**UQCRFS1 Cytochrome b-c1 complex subunit Rieske, mitochondrial, Felis catus**

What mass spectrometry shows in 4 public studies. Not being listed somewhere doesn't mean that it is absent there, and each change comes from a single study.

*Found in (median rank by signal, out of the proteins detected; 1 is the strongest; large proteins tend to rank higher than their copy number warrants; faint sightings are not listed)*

- skeletal muscle	#310 of 2100 (1 study)
- renal medulla	#470 of 2400 (1 study)
- brain	#350 of 1300 (1 study)
- renal cortex	#620 of 2600 (1 study)
- oocytes	#760 of 3200 (1 study)
- connective tissue	#1300 of 1800 (1 study)